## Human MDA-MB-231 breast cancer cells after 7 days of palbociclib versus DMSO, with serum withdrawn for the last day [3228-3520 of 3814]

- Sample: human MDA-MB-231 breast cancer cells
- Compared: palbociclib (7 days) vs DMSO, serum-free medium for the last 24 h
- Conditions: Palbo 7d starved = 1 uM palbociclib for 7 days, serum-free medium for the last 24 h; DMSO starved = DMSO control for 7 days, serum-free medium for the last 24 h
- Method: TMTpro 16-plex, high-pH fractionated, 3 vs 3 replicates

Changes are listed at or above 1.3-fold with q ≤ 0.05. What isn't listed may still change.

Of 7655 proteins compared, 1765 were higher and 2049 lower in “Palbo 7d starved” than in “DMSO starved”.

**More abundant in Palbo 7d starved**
Ribosome quality control complex subunit TCF25 (TCF25): 1.3-fold, 3/3 agree, q=1e-05; Attractin (ATRN): 1.3-fold, 3/3 agree, q=1e-05; Choline transporter-like protein 1 (SLC44A1): 1.3-fold, 3/3 agree, q=2e-05; NADH dehydrogenase [ubiquinone] 1 beta subcomplex subunit 11, mitochondrial (NDUFB11): 1.3-fold, 3/3 agree, q=1e-05; Epiplakin (EPPK1): 1.3-fold, 3/3 agree, q=2e-05; Sulfate transporter (SLC26A2): 1.3-fold, 3/3 agree, q=2e-05; Sorting and assembly machinery component 50 homolog (SAMM50): 1.3-fold, 3/3 agree, q=1e-05; Phostensin (PPP1R18): 1.3-fold, 3/3 agree, q=1e-05; Myosin regulatory light chain 12B (MYL12B): 1.3-fold, 3/3 agree, q=7e-05; Thymosin beta-4 (TMSB4X): 1.3-fold, 3/3 agree, q=1e-05; Protein unc-13 homolog D (UNC13D): 1.3-fold, 3/3 agree, q=1e-05; Pleckstrin homology domain-containing family A member 1 (PLEKHA1): 1.3-fold, 3/3 agree, q=1e-05; Translation initiation factor IF-3, mitochondrial (MTIF3): 1.3-fold, 3/3 agree, q=1e-05; Ras-related protein Rab-11B (RAB11B): 1.3-fold, 3/3 agree, q=1e-05; 5-cytosine rRNA methyltransferase NSUN4 (NSUN4): 1.3-fold, 3/3 agree, q=4e-05; Reticulon-3 (RTN3): 1.3-fold, 3/3 agree, q=1e-05; Adenosine kinase (ADK): 1.3-fold, 3/3 agree, q=1e-05; Calcium release-activated calcium channel protein 1 (ORAI1): 1.3-fold, 3/3 agree, q=1e-05.
Caspase recruitment domain-containing protein 19 (CARD19): 1.3-fold, 3/3 agree, q=2e-05; Caveolae-associated protein 1 (CAVIN1): 1.3-fold, 3/3 agree, q=8e-05; Transmembrane 9 superfamily member 3 (TM9SF3): 1.3-fold, 3/3 agree, q=1e-05; Acyl-CoA:lysophosphatidylglycerol acyltransferase 1 (LPGAT1): 1.3-fold, 3/3 agree, q=1e-05; Dystroglycan 1 (DAG1): 1.3-fold, 3/3 agree, q=8e-06; HEAT repeat-containing protein 5A (HEATR5A): 1.3-fold, 3/3 agree, q=1e-05; GMP reductase 2 (GMPR2): 1.3-fold, 3/3 agree, q=1e-05; Vesicle transport protein GOT1B (GOLT1B): 1.3-fold, 3/3 agree, q=2e-05; SUN domain-containing ossification factor (SUCO): 1.3-fold, 3/3 agree, q=1e-05; Ubiquitin-conjugating enzyme E2 variant 1 (UBE2V1): 1.3-fold, 3/3 agree, q=1e-05; Mitogen-activated protein kinase kinase kinase 11 (MAP3K11): 1.3-fold, 3/3 agree, q=0.001; MAGUK p55 subfamily member 2 (MPP2): 1.3-fold, 3/3 agree, q=3e-05; Tyrosine-protein kinase Fyn (FYN): 1.3-fold, 3/3 agree, q=1e-05; BolA-like protein 3 (BOLA3): 1.3-fold, 3/3 agree, q=3e-05; Epsin-2 (EPN2): 1.3-fold, 3/3 agree, q=1e-05; Casein kinase I isoform delta (CSNK1D): 1.3-fold, 3/3 agree, q=1e-05; TNFAIP3-interacting protein 1 (TNIP1): 1.3-fold, 3/3 agree, q=1e-05; Protein enabled homolog (ENAH): 1.3-fold, 3/3 agree, q=1e-05.
Anthrax toxin receptor 1 (ANTXR1): 1.3-fold, 3/3 agree, q=1e-05; Glycylpeptide N-tetradecanoyltransferase 2 (NMT2): 1.3-fold, 3/3 agree, q=1e-05; Protein PRRC1 (PRRC1): 1.3-fold, 3/3 agree, q=1e-05; Golgin subfamily A member 5 (GOLGA5): 1.3-fold, 3/3 agree, q=1e-05; Vacuole membrane protein 1 (VMP1): 1.3-fold, 3/3 agree, q=0.0003; ELMO domain-containing protein 2 (ELMOD2): 1.3-fold, 3/3 agree, q=1e-05; Ribosyldihydronicotinamide dehydrogenase [quinone] (NQO2): 1.3-fold, 3/3 agree, q=1e-05; Threonine synthase-like 1 (THNSL1): 1.3-fold, 3/3 agree, q=1e-05; Sodium/potassium-transporting ATPase subunit alpha-1 (ATP1A1): 1.3-fold, 3/3 agree, q=0.0005; Extended synaptotagmin-1 (ESYT1): 1.3-fold, 3/3 agree, q=1e-05; E3 ubiquitin-protein ligase RNF167 (RNF167): 1.3-fold, 3/3 agree, q=1e-05; Mothers against decapentaplegic homolog 2 (SMAD2): 1.3-fold, 3/3 agree, q=0.0007; Phosphatidylinositol-3-phosphatase SAC1 (SACM1L): 1.3-fold, 3/3 agree, q=1e-05; Small ribosomal subunit protein uS5m (MRPS5): 1.3-fold, 3/3 agree, q=1e-05; Serine/threonine-protein kinase 25 (STK25): 1.3-fold, 3/3 agree, q=1e-05; Interferon regulatory factor 3 (IRF3): 1.3-fold, 3/3 agree, q=1e-05; Vacuolar protein sorting-associated protein 35 (VPS35): 1.3-fold, 3/3 agree, q=1e-05; Inosine triphosphate pyrophosphatase (ITPA): 1.3-fold, 3/3 agree, q=1e-05.
Diacylglycerol kinase alpha (DGKA): 1.3-fold, 3/3 agree, q=1e-05; Alpha-ketoglutarate dehydrogenase component 4 (KGD4): 1.3-fold, 3/3 agree, q=1e-05; Zinc transporter ZIP6 (SLC39A6): 1.3-fold, 3/3 agree, q=1e-05; DnaJ homolog subfamily B member 2 (DNAJB2): 1.3-fold, 3/3 agree, q=0.0006; Neutral cholesterol ester hydrolase 1 (NCEH1): 1.3-fold, 3/3 agree, q=1e-05; E3 ubiquitin-protein ligase HECTD3 (HECTD3): 1.3-fold, 3/3 agree, q=1e-05; Coiled-coil domain-containing protein 92 (CCDC92): 1.3-fold, 3/3 agree, q=0.004; E3 ubiquitin-protein ligase SMURF2 (SMURF2): 1.3-fold, 3/3 agree, q=1e-05; Peripheral plasma membrane protein CASK (CASK): 1.3-fold, 3/3 agree, q=1e-05; Glucosidase 2 subunit beta (PRKCSH): 1.3-fold, 3/3 agree, q=0.003; cGMP-specific 3',5'-cyclic phosphodiesterase (PDE5A): 1.3-fold, 3/3 agree, q=8e-05; Electrogenic aspartate/glutamate antiporter SLC25A13, mitochondrial (SLC25A13): 1.3-fold, 3/3 agree, q=2e-05; Transmembrane protein 106B (TMEM106B): 1.3-fold, 3/3 agree, q=4e-05; Leucine-rich repeat and calponin homology domain-containing protein 4 (LRCH4): 1.3-fold, 3/3 agree, q=2e-05; Platelet-activating factor acetylhydrolase IB subunit alpha2 (PAFAH1B2): 1.3-fold, 3/3 agree, q=1e-05; Alpha-N-acetylgalactosaminidase (NAGA): 1.3-fold, 3/3 agree, q=2e-05; Dehydrogenase/reductase SDR family member 6 (BDH2): 1.3-fold, 3/3 agree, q=9e-06; COMM domain-containing protein 5 (COMMD5): 1.3-fold, 3/3 agree, q=1e-05.
GDP-Man:Man(3)GlcNAc(2)-PP-Dol alpha-1,2-mannosyltransferase (ALG11): 1.3-fold, 3/3 agree, q=2e-05; Programmed cell death protein 6 (PDCD6): 1.3-fold, 3/3 agree, q=1e-05; Multiple inositol polyphosphate phosphatase 1 (MINPP1): 1.3-fold, 3/3 agree, q=1e-05; Transmembrane protein 154 (TMEM154): 1.3-fold, 3/3 agree, q=0.0002; Thioredoxin domain-containing protein 5 (TXNDC5): 1.3-fold, 3/3 agree, q=2e-05; Coatomer subunit epsilon (COPE): 1.3-fold, 3/3 agree, q=1e-05; Zinc finger ZZ-type and EF-hand domain-containing protein 1 (ZZEF1): 1.3-fold, 3/3 agree, q=1e-05; Tubulin beta-3 chain (TUBB3): 1.3-fold, 3/3 agree, q=1e-05; Elongation factor Tu, mitochondrial (TUFM): 1.3-fold, 3/3 agree, q=9e-05; Serine/threonine-protein kinase 4 (STK4): 1.3-fold, 3/3 agree, q=2e-05; ATP synthase F(0) complex subunit e, mitochondrial (ATP5ME): 1.3-fold, 3/3 agree, q=2e-05; Ubiquitin thioesterase OTUB1 (OTUB1): 1.3-fold, 3/3 agree, q=2e-05; Rho-related GTP-binding protein RhoG (RHOG): 1.3-fold, 3/3 agree, q=1e-05; Geranylgeranyl transferase type-1 subunit beta (PGGT1B): 1.3-fold, 3/3 agree, q=2e-05; Phospholipid phosphatase 3 (PLPP3): 1.3-fold, 3/3 agree, q=0.002; Beta-soluble NSF attachment protein (NAPB): 1.3-fold, 3/3 agree, q=0.0009; Multiple PDZ domain protein (MPDZ): 1.3-fold, 3/3 agree, q=9e-06; ADP-ribosylation factor 1 (ARF1): 1.3-fold, 3/3 agree, q=2e-05.
Major prion protein (PRNP): 1.3-fold, 3/3 agree, q=2e-05; Sorting nexin-12 (SNX12): 1.3-fold, 3/3 agree, q=2e-05; Transmembrane protein 135 (TMEM135): 1.3-fold, 3/3 agree, q=7e-05; Autophagy-related protein 13 (ATG13): 1.3-fold, 3/3 agree, q=2e-05; Butyrophilin subfamily 3 member A2 (BTN3A2): 1.3-fold, 3/3 agree, q=6e-05; Inositol monophosphatase 1 (IMPA1): 1.3-fold, 3/3 agree, q=2e-05; Peptidyl-prolyl cis-trans isomerase FKBP2 (FKBP2): 1.3-fold, 3/3 agree, q=2e-05; Rho guanine nucleotide exchange factor 11 (ARHGEF11): 1.3-fold, 3/3 agree, q=2e-05; Mitogen-activated protein kinase 7 (MAPK7): 1.3-fold, 3/3 agree, q=7e-05; Phosphatidylinositol 4-phosphate 3-kinase C2 domain-containing subunit alpha (PIK3C2A): 1.3-fold, 3/3 agree, q=1e-05; Syntaxin-18 (STX18): 1.3-fold, 3/3 agree, q=2e-05; Isocitrate dehydrogenase [NAD] subunit alpha, mitochondrial (IDH3A): 1.3-fold, 3/3 agree, q=0.007; Short/branched chain specific acyl-CoA dehydrogenase, mitochondrial (ACADSB): 1.3-fold, 3/3 agree, q=2e-05; Transmembrane protein 245 (TMEM245): 1.3-fold, 3/3 agree, q=2e-05; Alpha-aminoadipic semialdehyde synthase, mitochondrial (AASS): 1.3-fold, 3/3 agree, q=2e-05; Acylamino-acid-releasing enzyme (APEH): 1.3-fold, 3/3 agree, q=2e-05; Ras-related GTP-binding protein A (RRAGA): 1.3-fold, 3/3 agree, q=2e-05; Rab-like protein 3 (RABL3): 1.3-fold, 3/3 agree, q=2e-05.
Biliverdin reductase A (BLVRA): 1.3-fold, 3/3 agree, q=1e-05; Optic atrophy 3 protein (OPA3): 1.3-fold, 3/3 agree, q=2e-05; Band 4.1-like protein 2 (EPB41L2): 1.3-fold, 3/3 agree, q=2e-05; Stalled ribosome sensor GCN1 (GCN1): 1.3-fold, 3/3 agree, q=2e-05; F-box/LRR-repeat protein 18 (FBXL18): 1.3-fold, 3/3 agree, q=2e-05; Diphosphoinositol polyphosphate phosphohydrolase 2 (NUDT4): 1.3-fold, 3/3 agree, q=0.0001; TRAF-type zinc finger domain-containing protein 1 (TRAFD1): 1.3-fold, 3/3 agree, q=2e-05; Transitional endoplasmic reticulum ATPase (VCP): 1.3-fold, 3/3 agree, q=0.0003; Protocadherin Fat 1 (FAT1): 1.3-fold, 3/3 agree, q=0.0001; Probable bifunctional dTTP/UTP pyrophosphatase/methyltransferase protein (ASMTL): 1.3-fold, 3/3 agree, q=2e-05; Ankyrin repeat and BTB/POZ domain-containing protein 1 (ABTB1): 1.3-fold, 3/3 agree, q=2e-05; Trafficking protein particle complex subunit 3 (TRAPPC3): 1.3-fold, 3/3 agree, q=2e-05; Protein PRR14L (PRR14L): 1.3-fold, 3/3 agree, q=0.0003; Presenilin-associated rhomboid-like protein, mitochondrial (PARL): 1.3-fold, 3/3 agree, q=2e-05; Dynactin subunit 5 (DCTN5): 1.3-fold, 3/3 agree, q=1e-05; Lysosomal Pro-X carboxypeptidase (PRCP): 1.3-fold, 3/3 agree, q=2e-05; Trans-Golgi network integral membrane protein 2 (TGOLN2): 1.3-fold, 3/3 agree, q=1e-05; Secretory carrier-associated membrane protein 3 (SCAMP3): 1.3-fold, 3/3 agree, q=2e-05.
Sickle tail protein homolog (KIAA1217): 1.3-fold, 3/3 agree, q=1e-05; Type 2 phosphatidylinositol 4,5-bisphosphate 4-phosphatase (PIP4P2): 1.3-fold, 3/3 agree, q=5e-05; Tuberin (TSC2): 1.3-fold, 3/3 agree, q=2e-05; Oxysterol-binding protein 1 (OSBP): 1.3-fold, 3/3 agree, q=2e-05; Proteinase-activated receptor 2 (F2RL1): 1.3-fold, 3/3 agree, q=0.0001; Charged multivesicular body protein 2b (CHMP2B): 1.3-fold, 3/3 agree, q=2e-05; Interferon alpha/beta receptor 2 (IFNAR2): 1.3-fold, 3/3 agree, q=0.0005; GPI ethanolamine phosphate transferase 2, catalytic subunit (PIGG): 1.3-fold, 3/3 agree, q=0.002; Testis-expressed protein 2 (TEX2): 1.3-fold, 3/3 agree, q=1e-05; Serine/threonine-protein kinase WNK3 (WNK3): 1.3-fold, 3/3 agree, q=0.0002; 6-phosphogluconate dehydrogenase, decarboxylating (PGD): 1.3-fold, 3/3 agree, q=0.006; TRAF family member-associated NF-kappa-B activator (TANK): 1.3-fold, 3/3 agree, q=1e-05; Transmembrane protein 65 (TMEM65): 1.3-fold, 3/3 agree, q=2e-05; Cysteine-rich hydrophobic domain-containing protein 2 (CHIC2): 1.3-fold, 3/3 agree, q=0.0001; Sorting nexin-7 (SNX7): 1.3-fold, 3/3 agree, q=2e-05; Coiled-coil domain-containing protein 93 (CCDC93): 1.3-fold, 3/3 agree, q=2e-05; Tumor necrosis factor receptor superfamily member 1A (TNFRSF1A): 1.3-fold, 3/3 agree, q=0.002; Myeloid-derived growth factor (MYDGF): 1.3-fold, 3/3 agree, q=2e-05.
Carbohydrate sulfotransferase 15 (CHST15): 1.3-fold, 3/3 agree, q=0.03; Cyclin-G-associated kinase (GAK): 1.3-fold, 3/3 agree, q=2e-05; Vinculin (VCL): 1.3-fold, 3/3 agree, q=0.0007.

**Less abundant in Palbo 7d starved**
Zinc finger protein 593 (ZNF593): 1.4-fold, 3/3 agree, q=7e-05; Tetratricopeptide repeat protein 12 (TTC12): 1.4-fold, 3/3 agree, q=3e-06; Inhibitor of growth protein 1 (ING1): 1.4-fold, 3/3 agree, q=3e-06; Fos-related antigen 2 (FOSL2): 1.4-fold, 3/3 agree, q=2e-05; Eukaryotic translation initiation factor 4 gamma 2 (EIF4G2): 1.4-fold, 3/3 agree, q=3e-06; Acylphosphatase-1 (ACYP1): 1.4-fold, 3/3 agree, q=3e-06; CDK2-associated and cullin domain-containing protein 1 (CACUL1): 1.4-fold, 3/3 agree, q=3e-06; Nuclear receptor coactivator 5 (NCOA5): 1.4-fold, 3/3 agree, q=2e-06; Nascent polypeptide-associated complex subunit alpha (NACA): 1.4-fold, 3/3 agree, q=0.002; Replication protein A 32 kDa subunit (RPA2): 1.4-fold, 3/3 agree, q=0.006; Protein O-mannose kinase (POMK): 1.4-fold, 3/3 agree, q=1e-05; Kelch domain-containing protein 3 (KLHDC3): 1.4-fold, 3/3 agree, q=7e-06; Mediator of RNA polymerase II transcription subunit 10 (MED10): 1.4-fold, 3/3 agree, q=3e-06; H/ACA ribonucleoprotein complex subunit 1 (GAR1): 1.4-fold, 3/3 agree, q=3e-06; Serine/threonine-protein phosphatase 6 regulatory ankyrin repeat subunit A (ANKRD28): 1.4-fold, 3/3 agree, q=3e-06; MAP kinase-activating death domain protein (MADD): 1.4-fold, 3/3 agree, q=2e-05; General transcription factor IIE subunit 1 (GTF2E1): 1.4-fold, 3/3 agree, q=3e-06; Nuclear inhibitor of protein phosphatase 1 (PPP1R8): 1.4-fold, 3/3 agree, q=5e-06; Apoptosis inhibitor 5 (API5): 1.4-fold, 3/3 agree, q=3e-06; Cleavage and polyadenylation specificity factor subunit 4 (CPSF4): 1.4-fold, 3/3 agree, q=3e-06; Glutamine--fructose-6-phosphate aminotransferase [isomerizing] 2 (GFPT2): 1.4-fold, 3/3 agree, q=3e-06; Ligand-dependent corepressor (LCOR): 1.4-fold, 3/3 agree, q=2e-05; SS18-like protein 2 (SS18L2): 1.4-fold, 3/3 agree, q=5e-05; Importin-11 (IPO11): 1.4-fold, 3/3 agree, q=4e-06; Nucleoporin NUP35 (NUP35): 1.4-fold, 3/3 agree, q=3e-06; Probable ATP-dependent RNA helicase DDX28 (DDX28): 1.4-fold, 3/3 agree, q=7e-06.
RNA-binding protein 3 (RBM3): 1.4-fold, 3/3 agree, q=3e-06; Cyclin-dependent kinase 2 (CDK2): 1.4-fold, 3/3 agree, q=4e-06; Activating transcription factor 7-interacting protein 1 (ATF7IP): 1.4-fold, 3/3 agree, q=6e-06; Methionine aminopeptidase 1 (METAP1): 1.4-fold, 3/3 agree, q=4e-06; Aladin (AAAS): 1.4-fold, 3/3 agree, q=3e-06; Small ribosomal subunit protein eS1 (RPS3A): 1.4-fold, 3/3 agree, q=0.0009; RNA demethylase ALKBH5 (ALKBH5): 1.4-fold, 3/3 agree, q=4e-06; M-phase phosphoprotein 8 (MPHOSPH8): 1.4-fold, 3/3 agree, q=3e-06; ELAV-like protein 1 (ELAVL1): 1.4-fold, 3/3 agree, q=3e-06; THUMP domain-containing protein 1 (THUMPD1): 1.4-fold, 3/3 agree, q=3e-06; AN1-type zinc finger protein 3 (ZFAND3): 1.4-fold, 3/3 agree, q=3e-05; tRNA (guanine(37)-N(1))-methyltransferase (TRMT5): 1.4-fold, 3/3 agree, q=3e-06; Origin recognition complex subunit 5 (ORC5): 1.4-fold, 3/3 agree, q=3e-06; Influenza virus NS1A-binding protein (IVNS1ABP): 1.4-fold, 3/3 agree, q=4e-06; Ubiquinol-cytochrome-c reductase complex assembly factor 3 (UQCC3): 1.4-fold, 3/3 agree, q=1e-05; Transcriptional regulator Kaiso (ZBTB33): 1.4-fold, 3/3 agree, q=3e-06; 26S proteasome regulatory subunit 4 (PSMC1): 1.4-fold, 3/3 agree, q=0.003; Surfeit locus protein 6 (SURF6): 1.4-fold, 3/3 agree, q=7e-06; Protein Jumonji (JARID2): 1.4-fold, 3/3 agree, q=0.0001; Peptidyl-prolyl cis-trans isomerase G (PPIG): 1.4-fold, 3/3 agree, q=3e-06; Huntingtin-interacting protein K (HYPK): 1.4-fold, 3/3 agree, q=4e-06; Putative RNA-binding protein 15B (RBM15B): 1.4-fold, 3/3 agree, q=3e-06; Terminal nucleotidyltransferase 4A (TENT4A): 1.4-fold, 3/3 agree, q=0.003; YLP motif-containing protein 1 (YLPM1): 1.4-fold, 3/3 agree, q=3e-06; THO complex subunit 3 (THOC3): 1.4-fold, 3/3 agree, q=4e-06; Polyadenylate-binding protein 1 (PABPC1): 1.4-fold, 3/3 agree, q=0.0002.
F-box/LRR-repeat protein 3 (FBXL3): 1.4-fold, 3/3 agree, q=8e-05; Myocyte-specific enhancer factor 2D (MEF2D): 1.4-fold, 3/3 agree, q=4e-06; Dimethyladenosine transferase 2, mitochondrial (TFB2M): 1.4-fold, 3/3 agree, q=4e-06; Y-box-binding protein 3 (YBX3): 1.4-fold, 3/3 agree, q=4e-06; RNA-binding protein EWS (EWSR1): 1.4-fold, 3/3 agree, q=0.004; Ataxin-2-like protein (ATXN2L): 1.4-fold, 3/3 agree, q=4e-06; Nuclear pore complex protein Nup155 (NUP155): 1.4-fold, 3/3 agree, q=4e-06; Mediator of RNA polymerase II transcription subunit 20 (MED20): 1.4-fold, 3/3 agree, q=4e-06; Paired amphipathic helix protein Sin3b (SIN3B): 1.4-fold, 3/3 agree, q=4e-06; Sentrin-specific protease 5 (SENP5): 1.4-fold, 3/3 agree, q=0.0001; Probable ATP-dependent RNA helicase DDX41 (DDX41): 1.4-fold, 3/3 agree, q=4e-06; Mitochondrial protein C2orf69 (C2orf69): 1.4-fold, 3/3 agree, q=2e-05; Mediator of RNA polymerase II transcription subunit 14 (MED14): 1.4-fold, 3/3 agree, q=4e-06; Squalene synthase (FDFT1): 1.4-fold, 3/3 agree, q=3e-06; N-alpha-acetyltransferase 50 (NAA50): 1.4-fold, 3/3 agree, q=4e-06; CCR4-NOT transcription complex subunit 2 (CNOT2): 1.4-fold, 3/3 agree, q=3e-06; DNA-directed DNA/RNA polymerase mu (POLM): 1.4-fold, 3/3 agree, q=2e-05; Poly(rC)-binding protein 1 (PCBP1): 1.4-fold, 3/3 agree, q=0.0006; DNA polymerase delta subunit 4 (POLD4): 1.4-fold, 3/3 agree, q=2e-05; Terminal uridylyltransferase 4 (TUT4): 1.4-fold, 3/3 agree, q=4e-06; Nucleolar protein 16 (NOP16): 1.4-fold, 3/3 agree, q=3e-06; Centrosomal protein of 41 kDa (CEP41): 1.4-fold, 3/3 agree, q=4e-06; Small ribosomal subunit protein uS7 (RPS5): 1.4-fold, 3/3 agree, q=5e-06; Mediator of RNA polymerase II transcription subunit 16 (MED16): 1.4-fold, 3/3 agree, q=4e-06; E3 ubiquitin-protein transferase RMND5A (RMND5A): 1.4-fold, 3/3 agree, q=5e-06; Small ribosomal subunit protein eS21 (RPS21): 1.4-fold, 3/3 agree, q=2e-05.
Large ribosomal subunit protein eL39 (RPL39): 1.4-fold, 3/3 agree, q=2e-05; Junctophilin-1 (JPH1): 1.4-fold, 3/3 agree, q=1e-05; Speckle-type POZ protein (SPOP): 1.4-fold, 3/3 agree, q=1e-05; ATP-dependent RNA helicase DDX42 (DDX42): 1.4-fold, 3/3 agree, q=4e-06; Serine/threonine-protein kinase D3 (PRKD3): 1.4-fold, 3/3 agree, q=1e-05; Kinesin-like protein KIFC3 (KIFC3): 1.4-fold, 3/3 agree, q=5e-06; Putative RNA-binding protein Luc7-like 2 (LUC7L2): 1.4-fold, 3/3 agree, q=9e-06; Ribose-5-phosphate isomerase (RPIA): 1.4-fold, 3/3 agree, q=5e-06; Ran-specific GTPase-activating protein (RANBP1): 1.4-fold, 3/3 agree, q=0.001; Bromodomain and WD repeat-containing protein 1 (BRWD1): 1.4-fold, 3/3 agree, q=6e-05; CCR4-NOT transcription complex subunit 3 (CNOT3): 1.4-fold, 3/3 agree, q=4e-06; DNA (cytosine-5)-methyltransferase 3A (DNMT3A): 1.4-fold, 3/3 agree, q=0.0003; Cystine/glutamate transporter (SLC7A11): 1.4-fold, 3/3 agree, q=5e-06; Arginine-glutamic acid dipeptide repeats protein (RERE): 1.4-fold, 3/3 agree, q=4e-05; N-chimaerin (CHN1): 1.4-fold, 3/3 agree, q=0.0005; E3 ubiquitin-protein ligase TRIP12 (TRIP12): 1.4-fold, 3/3 agree, q=5e-06; NTF2-related export protein 1 (NXT1): 1.4-fold, 3/3 agree, q=0.007; Rho GTPase-activating protein 39 (ARHGAP39): 1.4-fold, 3/3 agree, q=5e-06; Protein ecdysoneless homolog (ECD): 1.4-fold, 3/3 agree, q=5e-06; Speckle targeted PIP5K1A-regulated poly(A) polymerase (TUT1): 1.4-fold, 3/3 agree, q=3e-05; FMR1-interacting protein NUFIP2 (NUFIP2): 1.4-fold, 3/3 agree, q=5e-06; Protein KTI12 homolog (KTI12): 1.4-fold, 3/3 agree, q=7e-06; X antigen family member 1 (XAGE1A): 1.4-fold, 3/3 agree, q=0.0003; tRNA dimethylallyltransferase (TRIT1): 1.4-fold, 3/3 agree, q=8e-05; Clustered mitochondria protein homolog (CLUH): 1.4-fold, 3/3 agree, q=5e-06; Heat shock 70 kDa protein 1-like (HSPA1L): 1.4-fold, 3/3 agree, q=0.0001.
Polymerase delta-interacting protein 3 (POLDIP3): 1.4-fold, 3/3 agree, q=4e-06; Cyclin-dependent kinase 8 (CDK8): 1.4-fold, 3/3 agree, q=1e-05; RING finger protein unkempt homolog (UNK): 1.4-fold, 3/3 agree, q=1e-05; RNA-binding protein 10 (RBM10): 1.4-fold, 3/3 agree, q=5e-06; Eukaryotic translation initiation factor 1A, X-chromosomal (EIF1AX): 1.4-fold, 3/3 agree, q=3e-06; Nesprin-2 (SYNE2): 1.4-fold, 3/3 agree, q=5e-06; Methylosome subunit pICln (CLNS1A): 1.4-fold, 3/3 agree, q=4e-06; Nuclear factor 1 X-type (NFIX): 1.4-fold, 3/3 agree, q=6e-05; Nucleoporin NUP188 (NUP188): 1.4-fold, 3/3 agree, q=5e-06; AN1-type zinc finger protein 6 (ZFAND6): 1.4-fold, 3/3 agree, q=3e-05; Zinc finger protein 318 (ZNF318): 1.4-fold, 3/3 agree, q=4e-06; MYND-type zinc finger-containing chromatin reader ZMYND8 (ZMYND8): 1.4-fold, 3/3 agree, q=5e-06; Zinc finger and BTB domain-containing protein 7A (ZBTB7A): 1.4-fold, 3/3 agree, q=5e-06; Centrosome-associated protein ALMS1 (ALMS1): 1.4-fold, 3/3 agree, q=5e-06; Zinc finger protein 507 (ZNF507): 1.4-fold, 3/3 agree, q=5e-05; rRNA 2'-O-methyltransferase fibrillarin (FBL): 1.4-fold, 3/3 agree, q=4e-06; Neuron navigator 3 (NAV3): 1.4-fold, 3/3 agree, q=5e-06; OTU domain-containing protein 5 (OTUD5): 1.4-fold, 3/3 agree, q=0.001; E3 ubiquitin-protein ligase SHPRH (SHPRH): 1.4-fold, 3/3 agree, q=0.0002; Dedicator of cytokinesis protein 2 (DOCK2): 1.4-fold, 3/3 agree, q=5e-06; AT-rich interactive domain-containing protein 1B (ARID1B): 1.4-fold, 3/3 agree, q=6e-06; Coiled-coil domain-containing protein 71 (CCDC71): 1.4-fold, 3/3 agree, q=0.0003; Protein FAM221A (FAM221A): 1.4-fold, 3/3 agree, q=5e-06; Myocardin-related transcription factor B (MRTFB): 1.4-fold, 3/3 agree, q=5e-06; Periphilin-1 (PPHLN1): 1.4-fold, 3/3 agree, q=5e-06; Transformation/transcription domain-associated protein (TRRAP): 1.4-fold, 3/3 agree, q=5e-06.
Guanosine-3',5'-bis(diphosphate) 3'-pyrophosphohydrolase MESH1 (HDDC3): 1.4-fold, 3/3 agree, q=6e-06; Phosphatidylinositol 4-phosphate 5-kinase type-1 alpha (PIP5K1A): 1.4-fold, 3/3 agree, q=6e-05; Ribosomal protein S6 kinase alpha-2 (RPS6KA2): 1.4-fold, 3/3 agree, q=0.0005; Interleukin enhancer-binding factor 2 (ILF2): 1.4-fold, 3/3 agree, q=6e-06; Heat shock factor protein 1 (HSF1): 1.4-fold, 3/3 agree, q=4e-06; Small nuclear ribonucleoprotein G (SNRPG): 1.4-fold, 3/3 agree, q=6e-06; RNA-binding protein 42 (RBM42): 1.4-fold, 3/3 agree, q=4e-06; HMG box transcription factor BBX (BBX): 1.4-fold, 3/3 agree, q=4e-06; High mobility group protein 20A (HMG20A): 1.4-fold, 3/3 agree, q=6e-06; Nuclear ubiquitous casein and cyclin-dependent kinase substrate 1 (NUCKS1): 1.4-fold, 3/3 agree, q=0.01; Decreased expression in renal and prostate cancer protein (DERPC): 1.4-fold, 3/3 agree, q=9e-06; Dual specificity calcium/calmodulin-dependent 3',5'-cyclic nucleotide phosphodiesterase 1C (PDE1C): 1.4-fold, 3/3 agree, q=2e-05; Zinc finger protein 512B (ZNF512B): 1.4-fold, 3/3 agree, q=6e-06; Lysosomal thioesterase PPT2 (PPT2): 1.4-fold, 3/3 agree, q=2e-05; Mediator of RNA polymerase II transcription subunit 7 (MED7): 1.4-fold, 3/3 agree, q=9e-05; Zinc finger protein 516 (ZNF516): 1.4-fold, 3/3 agree, q=8e-05.